DUS1L (tRNA-dihydrouridine(16/17) synthase [NAD(P)(+)]-like) in Homo sapiens

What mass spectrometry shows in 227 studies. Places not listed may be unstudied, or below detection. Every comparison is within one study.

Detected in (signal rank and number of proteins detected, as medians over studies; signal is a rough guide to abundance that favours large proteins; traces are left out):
SK-MEL-28 cells [no. 1400 of 11000 (1 study)]
blastocyst [no. 1200 of 5800 (1 study)]
endometrium [no. 1200 of 4000 (1 study)]
prostate tumor orthograft (Homo sapiens with Mus musculus) [no. 1200 of 3000 (1 study)]
RC-K8 cells [no. 2000 of 7800 (1 study)]
OECM-1 cells [no. 1900 of 6700 (1 study)]
lymphoma cell lines [no. 2600 of 9100 (1 study)]
AMO-1 cells [no. 2100 of 5300 (1 study)]
MEG-01 cells [no. 2500 of 7400 (1 study)]
A375 cells [no. 3000 of 8500 (2 studies, 2300 to 3700)]
MEL202 R625G-DEG cells [no. 3000 of 7900 (1 study)]
OCI-Ly1 cells [no. 3100 of 7900 (1 study)]
MIA PaCa-2 cells [no. 3000 of 7000 (3 studies, 2700 to 5400)]
mammary xenograft tumor (Homo sapiens with Mus musculus) [no. 3300 of 8100 (1 study)]
DLD-1 cells [no. 3200 of 7800 (4 studies, 2300 to 4700)]
OCI-AML2 cells [no. 2500 of 4400 (1 study)]
LS180 cells [no. 4000 of 11000 (1 study)]
NCI-H929 cells [no. 3500 of 8500 (1 study)]
MM.1S cells [no. 3000 of 6100 (6 studies, 1600 to 3800)]
JJN-3 cells [no. 3600 of 8400 (1 study)]
melanoma cells [no. 3400 of 7400 (1 study)]
TEX cells [no. 3200 of 6800 (1 study)]
U937 cells [no. 3200 of 6800 (2 studies, 2800 to 3700)]
Ramos cells [no. 3200 of 6800 (1 study)]
LP-1 cells [no. 3500 of 8100 (1 study)]
mammary epithelial and breast cancer cell lines [no. 2600 of 4300 (1 study)]
HEK293 Flp-In cells [no. 3700 of 8400 (1 study)]
MOLT-4 cells [no. 3200 of 6100 (1 study)]
BT-474 cells [no. 3700 of 8000 (2 studies, 2100 to 5300)]
Merkel cell carcinoma xenograft tumor (Homo sapiens with Mus musculus) [no. 4300 of 11000 (1 study)]
HL-60 cells [no. 3100 of 5600 (2 studies, 2300 to 3900)]
SNU-C5 cells (Homo sapiens with Escherichia coli) [no. 4000 of 9100 (1 study)]
HCT-15 cells [no. 3100 of 5400 (1 study)]
A549-ACE2 cells [no. 3100 of 5100 (1 study)]
OPM-2 cells [no. 3900 of 8100 (1 study)]
HCT116 cells [no. 3600 of 7000 (12 studies, middle half 3200 to 4300)]
SNU-C5 cells [no. 3900 of 8000 (1 study)]
Kasumi-1 cells [no. 2900 of 4500 (1 study)]
embryonic stem cells [no. 4200 of 9000 (3 studies, 4000 to 5900)]
22Rv1 cells [no. 3500 of 6000 (5 studies, 2600 to 4200)]
HEK293 cells [no. 3800 of 7200 (18 studies, middle half 3600 to 4700)]
GP2d cells [no. 3600 of 6200 (1 study)]
prostate cancer organoids [no. 3800 of 7100 (1 study)]
THP-1 cells [no. 3500 of 6100 (4 studies, 1800 to 3800)]
embryoid bodies [no. 4400 of 9500 (1 study)]
NALM-6 cells [no. 4100 of 8100 (1 study)]
KMS-34 cells [no. 3100 of 4700 (1 study)]
KBM-7 cells [no. 4000 of 7500 (1 study)]
HaCaT cells (Homo sapiens with Human alphaherpesvirus 1) [no. 3700 of 6600 (1 study)]
HEK293T cells [no. 3900 of 7100 (18 studies, middle half 3000 to 4300)]
MCF-7 cells [no. 4000 of 7400 (11 studies, middle half 3700 to 4300)]
AML cells [no. 3800 of 6600 (1 study)]
MDA-MB-468 cells [no. 4400 of 8800 (2 studies, 4200 to 4600)]
Panc 10.05 cells [no. 3500 of 5500 (1 study)]
SW620 cells [no. 3900 of 6800 (3 studies, 3900 to 4200)]
LNCaP cells [no. 4100 of 7600 (2 studies, 4000 to 4200)]
1321N1 cells [no. 4900 of 11000 (1 study)]
MM6 cells [no. 3700 of 5900 (1 study)]
T-ALL cells [no. 4100 of 7500 (1 study)]
colon cancer cells [no. 3800 of 6100 (1 study)]
HaCaT cells [no. 4400 of 8400 (3 studies, 3500 to 4700)]
LS174T cells [no. 3700 of 6000 (1 study)]
A549-ACE2 cells (Homo sapiens with Severe acute respiratory syndrome coronavirus 2) [no. 3600 of 5400 (2 studies, 3200 to 3900)]
SW1463 cells [no. 4500 of 8600 (1 study)]
K562 cells [no. 4300 of 7800 (6 studies, 1900 to 5900)]
SW480 cells [no. 4500 of 8500 (3 studies, 4000 to 5700)]
VCaP cells [no. 3900 of 6300 (2 studies, 3700 to 4100)]
cultured cancer cells [no. 4500 of 8300 (1 study)]
HT-29 cells [no. 4700 of 9100 (3 studies, 4300 to 5000)]
cultured breast cell line [no. 4100 of 6900 (1 study)]
AsPC-1 cells [no. 4100 of 6700 (1 study)]
umbilical vein endothelial cells [no. 4000 of 6500 (1 study)]
PLB-985 cells [no. 3900 of 5900 (1 study)]
induced neurons [no. 4500 of 7800 (2 studies, 2700 to 6300)]
Mono-Mac-6 cells [no. 3900 of 6000 (1 study)]
A431 cells [no. 4500 of 7900 (1 study)]
Jurkat cells [no. 4500 of 7700 (5 studies, 2600 to 5600)]
MD55A3 cells [no. 4500 of 7700 (1 study)]
cancer cell lines [no. 4300 of 6900 (2 studies, 4100 to 4400)]
U1 cells (Homo sapiens with Human immunodeficiency virus 1) [no. 4100 of 6400 (1 study)]
mobilized peripheral blood CD34+ cells [no. 4700 of 8300 (1 study)]
H460 cells [no. 4200 of 6500 (1 study)]
leukemic stem/progenitor cells [no. 4600 of 7800 (1 study)]
CD34+ hematopoietic stem/progenitor cells [no. 4300 of 7000 (1 study)]
memory T cells [no. 3900 of 5500 (1 study)]
U2OS cells [no. 4600 of 7800 (4 studies, 2600 to 5500)]
prostate cancer cells [no. 5100 of 9600 (1 study)]
RKO cells [no. 4400 of 7200 (2 studies, 4300 to 4500)]
Huh7 cells [no. 4900 of 8700 (4 studies, 4300 to 5300)]
colorectal cancer organoids [no. 4200 of 6300 (2 studies, 3900 to 4500)]
MV4-11 cells [no. 4500 of 7400 (3 studies, 2700 to 5100)]
NCI-H660 cells [no. 5100 of 9500 (1 study)]
RPMI-8226 cells [no. 4200 of 6200 (2 studies, 3200 to 5100)]
LNCaP AI cells [no. 4400 of 6700 (1 study)]
LS1034 cells [no. 4700 of 7900 (1 study)]
SIG-M5 cells [no. 4100 of 5800 (1 study)]
peripheral blood mononuclear cells [no. 4200 of 6300 (1 study)]
Flp-In T-REx 293 cells [no. 4900 of 8300 (1 study)]
HMy2.C1R cells [no. 4700 of 7700 (1 study)]
OVCAR-8 cells [no. 4200 of 6000 (1 study)]
OV81.2 cells [no. 4600 of 7200 (1 study)]
T-REx-293 cells [no. 5100 of 8900 (1 study)]
Flp-In 293 cells [no. 4800 of 7700 (1 study)]
fibroblasts (Homo sapiens with Human betaherpesvirus 5) [no. 4600 of 6900 (1 study)]
NB1 cells [no. 5000 of 8300 (2 studies, 4500 to 5500)]
HepG2 cells [no. 4900 of 8000 (8 studies, middle half 4200 to 5200)]
KCNR cells [no. 5200 of 8700 (1 study)]
BT-20 cells [no. 5000 of 8100 (1 study)]
A2780 cells [no. 4800 of 7300 (1 study)]
SH-SY5Y cells [no. 5200 of 8700 (7 studies, 4100 to 5700)]
patient-derived tumoroids [no. 4600 of 6600 (1 study)]
A549 cells [no. 5100 of 8100 (4 studies, 4300 to 5900)]
A549 cells (Homo sapiens with Influenza A virus) [no. 5300 of 8800 (2 studies, 4400 to 6300)]
QBI-293 cells [no. 4700 of 7000 (1 study)]
induced pluripotent stem cells [no. 5100 of 8100 (5 studies, 4500 to 5800)]
KM12C cells [no. 4700 of 6800 (1 study)]
mesenchymal stem cells [no. 4700 of 6800 (1 study)]
NCI-H1975 cells [no. 5100 of 7900 (1 study)]
293T cells (Homo sapiens with Severe acute respiratory syndrome coronavirus 2) [no. 5000 of 7600 (1 study)]
293T cells [no. 5000 of 7600 (1 study)]
GSC456 glioblastoma stem cells [no. 4900 of 7000 (1 study)]
COR-L24 cells [no. 5400 of 8500 (1 study)]
Mast97 cells [no. 5500 of 8700 (1 study)]
LM2 cells [no. 5100 of 7400 (1 study)]
MCF10A cells [no. 5100 of 7400 (3 studies, 3100 to 5500)]
Calu-3 cells (Homo sapiens with Severe acute respiratory syndrome coronavirus 2) [no. 5100 of 7400 (1 study)]
HAP1 cells [no. 5200 of 7600 (5 studies, 3000 to 5300)]
PANC-1 cells [no. 5200 of 7800 (1 study)]
MAST109 cells [no. 5600 of 8700 (1 study)]
Huh7 cells (Homo sapiens with Severe acute respiratory syndrome coronavirus 2) [no. 5300 of 7600 (1 study)]
SK-MEL-2 cells [no. 5500 of 8000 (1 study)]
lung [no. 6000 of 9800 (2 studies, 4700 to 7300)]
SEM cells [no. 5600 of 8100 (1 study)]
D283 Med cells [no. 6100 of 9600 (1 study)]
LPS141 cells [no. 5700 of 8200 (1 study)]
PSN1 cells [no. 6000 of 8900 (1 study)]
foreskin fibroblasts [no. 6200 of 9000 (1 study)]
PC-3 cells [no. 6300 of 9000 (1 study)]

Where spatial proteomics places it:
cytosol [U2OS cells, Flp-In 293 cells, HEK293 cells]
cytosol, including cytoskeleton [HCC827 cells, U251 cells]

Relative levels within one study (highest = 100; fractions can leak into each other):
prostate cancer cell lines 100, haematopoietic and lymphoid cancer cell lines 90, large intestine cancer cell lines 83, autonomic ganglia cancer cell lines 82, down to central nervous system cancer cell lines 43
SK-BR-3 cells 100, LCC2 cells 81, MCF7 cells 79, HCC1954 cells 70, down to BT-549 cells 43
MDA-MB-157 cells 100, SUM149PT cells 77, MCF7 cells 75, HCC1143 cells 68, down to BT-20 cells 54
HCC2157 cells 100, MDA-MB-468 cells 63, SUM185PE cells 62, MDA-MB-453 cells 59, down to BT-549 cells 46
HCT116 cells 100, HEK293T cells 99, RPE1 cells 42, U2OS cells 41
MIA PaCa-2 cells 100, Panc 10.05 cells 72, AsPC-1 cells 56, PANC-1 cells 37, down to SW1990 cells 28

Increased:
22Rv1 prostate cancer cells vs benign RWPE-1 cells, both in MEM [human 22Rv1 prostate cancer cells vs human RWPE-1 benign prostate epithelial cells]: 3.2-fold (n=3)
DZNep vs vehicle, SARS-CoV infected [human A549-ACE2 cells]: quantified only in SARS-CoV DZNep (n=4)
EBV infection (4 days) vs uninfected [primary B cells isolated from human peripheral blood and cultured]: 1.4-fold (n=3)
20 µM E2 vs untreated [human BT474 breast cancer cells]: 2-fold (n=4)
heat shock vs control [crude chromatin fraction of human HEK293 cells]: 3.1-fold (n=3)
heat shock followed by recovery vs control [crude chromatin fraction of human HEK293 cells]: 2.8-fold (n=3)
LNCaP prostate cancer cells vs benign RWPE-1 cells, both in MEM [human LNCaP prostate cancer cells vs human RWPE-1 benign prostate epithelial cells]: 1.8-fold (n=3)
wheldone (1 µM, 24 h) vs DMSO [human OV231 ovarian cancer cells]: 1.5-fold (n=3)
rosiglitazone vs DMSO (4 days) [in vitro differentiated human SGBS adipocytes]: 1.8-fold (n=4)
rosiglitazone vs DMSO (8 days) [in vitro differentiated human SGBS adipocytes]: 1.8-fold (n=3)
10 µM TBBPS vs DMSO (8 days) [in vitro differentiated human SGBS adipocytes]: 1.6-fold (n=4)

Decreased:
riboflavin-deficient vs 1 µM riboflavin medium, 24 h [human A375 melanoma cells]: 1.6-fold (n=5)
CR-1-31-B (10 nM, 36 h) vs DMSO [human A375 melanoma cells]: quantified only in A375 DMSO (n=4)
covalent PIN1 inhibitor CL41 vs DMSO [cultured human cells]: 1.6-fold (n=2)
covalent PIN1 inhibitor CL71 vs DMSO [cultured human cells]: 1.5-fold (n=2)
5 µM FRB44 vs untreated [patient-derived GNS166 glioma stem cells cultured as adherent neural stem cell cultures]: 2.3-fold (n=4)
5 µM FRB56 vs untreated [patient-derived GNS166 glioma stem cells cultured as adherent neural stem cell cultures]: 1.8-fold (n=4)
YRDC knockdown vs control knockdown, both in high threonine medium [human GSC456 glioblastoma stem cells]: 1.4-fold (n=4)
gefitinib-resistant HCC827/GR vs parental HCC827 [human HCC827 lung adenocarcinoma cells]: 1.6-fold (n=3)
TGFB1 (10 ng/mL, 48 h) vs untreated [human HCCLM3 hepatocellular carcinoma cells]: 3-fold (n=3)
HA-tagged Orf9b expression vs mock, in TOM70 knockdown cells [human HEK293 cells grown on galactose medium]: quantified only in KD mock (n=4)
hypoxia (1% O2, 1 week) vs normoxia (21% O2) [human HEK293 wild-type cells]: 1.6-fold (n=3)
chronic heat stress 39 °C for 1 day vs 37 °C, wild type [human HEK293T cells]: 1.7-fold (n=3)
cysteine-free medium vs complete medium (24 h) [human HEK293T cells]: 2.5-fold (n=4)
MG132 vs DMSO in complete medium [human HEK293T cells]: 1.6-fold (n=4)
elesclomol with CuCl2 vs vehicle (DMSO) [human HT-1080 fibrosarcoma cells]: 1.3-fold (n=3)
PSTK knockout vs wild type, both treated with BSO [human HT-1080 cells]: 1.7-fold (n=5)
DMAG-17 (3 days) vs untreated [proliferative early-passage human IMR90 lung fibroblasts]: 1.9-fold (n=3)
serum starvation (0.01% FBS, 1 day) vs complete medium [proliferative early-passage human IMR90 lung fibroblasts]: 1.5-fold (n=3)
day 17 of differentiation vs day 0 [human induced pluripotent stem cells differentiated into keratinocytes in culture]: 2-fold (n=5)
day 7 of neuronal differentiation vs undifferentiated iPSCs [human KOLF2.1J iPSCs differentiated into neurons in culture]: 1.7-fold (n=5)
day 10 of neuronal differentiation vs undifferentiated iPSCs [human KOLF2.1J iPSCs differentiated into neurons in culture]: 2.3-fold (n=5)
day 14 of neuronal differentiation vs undifferentiated iPSCs [human KOLF2.1J iPSCs differentiated into neurons in culture]: 4-fold (n=5)
day 21 of neuronal differentiation vs undifferentiated iPSCs [human KOLF2.1J iPSCs differentiated into neurons in culture]: 3.6-fold (n=5)
day 28 of neuronal differentiation vs undifferentiated iPSCs [human KOLF2.1J iPSCs differentiated into neurons in culture]: 4.1-fold (n=5)
day 13 of differentiation vs day 0 iPSCs [human Ff-I01 iPSCs differentiated into hepatocyte-like cells in 2D culture]: 1.4-fold (n=3)
day 17 of differentiation vs day 0 iPSCs [human Ff-I01 iPSCs differentiated into hepatocyte-like cells in 2D culture]: 3.8-fold (n=2)
day 21 of differentiation vs day 0 iPSCs [human Ff-I01 iPSCs differentiated into hepatocyte-like cells in 2D culture]: 2.3-fold (n=3)
chronic BRAF-inhibitor resistant vs parental, both DMSO-treated [human K029A melanoma cells]: 1.7-fold (n=3)
heat shock (1 h recovery) vs mock shock [NP-40-soluble proteins of human K562 cells]: 1.8-fold (n=3)
heat shock (2 h recovery) vs mock shock [NP-40-soluble proteins of human K562 cells]: 2-fold (n=3)
long-term estrogen-deprived (LTED) vs parental, both serum-starved and unstimulated [human MCF7 breast cancer cells]: 1.5-fold (n=3)
palbociclib (7 days) vs DMSO, in serum-containing medium [human MDA-MB-231 breast cancer cells]: 1.3-fold (n=2)
E14 (1 µM, 18 h) vs DMSO [human MM.1S multiple myeloma cells]: 1.5-fold (n=4)
sotorasib plus JWJ-01-306 vs sotorasib alone (5 days) [human pancreatic ductal adenocarcinoma cells]: 1.6-fold (n=3)
compound T (48 h) vs DMSO [human PC3 cells]: 1.6-fold (n=3)
day 3 vs day 0 of neuronal induction, 2D culture [human ReNcell neural stem cells differentiated into neurons]: 1.8-fold (n=2)
day 8 vs day 0 of neuronal induction, 2D culture [human ReNcell neural stem cells differentiated into neurons]: 2.7-fold (n=2)
day 18 vs day 0 of neuronal induction, 2D culture [human ReNcell neural stem cells differentiated into neurons]: 2-fold (n=2)
day 3 vs day 0 of neuronal induction, 3D culture [human ReNcell neural stem cells differentiated into neurons]: 1.6-fold (n=2); this study has 2 more such comparisons
10-fold excess cysteine vs complete medium (24 h) [human SKBR3 cells]: 1.9-fold (n=3)
DON plus prostratin vs untreated [human U937 promonocytic cells]: 1.3-fold (n=3)

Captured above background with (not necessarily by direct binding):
AMP-Rlig1 pull-down vs bead control, unstressed cells [pull-downs with recombinant AMP-Rlig1 from lysates of human HEK293 Rlig1-knockout cells vs pull-downs with beads alone from lysates of human HEK293 Rlig1-knockout cells]: quantified only in AMP-Rlig1 (n=3)
AMP-Rlig1 pull-down vs bead control, menadione-treated cells [pull-downs with recombinant AMP-Rlig1 from lysates of human HEK293 Rlig1-knockout cells vs pull-downs with beads alone from lysates of human HEK293 Rlig1-knockout cells]: 3.5-fold (n=3)
EV RNA-tagged pull-down vs control, 3 h co-incubation [RNA-binding protein pull-downs from human Jurkat T cells co-incubated with EVs from RBE cells]: quantified only in EV RNA 3 h (n=3)

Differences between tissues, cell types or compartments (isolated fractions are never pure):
nucleus vs cytosol, resting cells [Homo sapiens CD4+ T cells]: 2.2-fold lower (n=3)
membrane/organelle fraction vs cytosol, resting cells [Homo sapiens CD4+ T cells]: 1.6-fold lower (n=3)
hiPS cells vs HEK293 cells, both carrying inducible KRAB-dCas9 [Homo sapiens]: 4.2-fold lower (n=3)

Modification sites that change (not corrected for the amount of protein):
T460 phosphorylation (Q6P1R4): 10% serum (10 min) vs untreated [human HaCaT cells]: 14-fold higher (n=4)